Felis catus HADH (Hydroxyacyl-CoA dehydrogenase) [A0A5F5Y5E7]

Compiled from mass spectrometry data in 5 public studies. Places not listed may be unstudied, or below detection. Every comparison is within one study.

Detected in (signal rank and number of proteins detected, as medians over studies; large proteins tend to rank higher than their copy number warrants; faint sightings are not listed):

  heart: #26 of 530 (1 study)
  oocytes: #99 of 3200 (1 study)
  renal cortex: #100 of 2600 (1 study)
  renal medulla: #130 of 2400 (1 study)
  skeletal muscle: #220 of 2100 (1 study)
  adipose tissue: #160 of 350 (1 study)
  brain: #520 of 1300 (1 study)
  connective tissue: #870 of 1800 (1 study)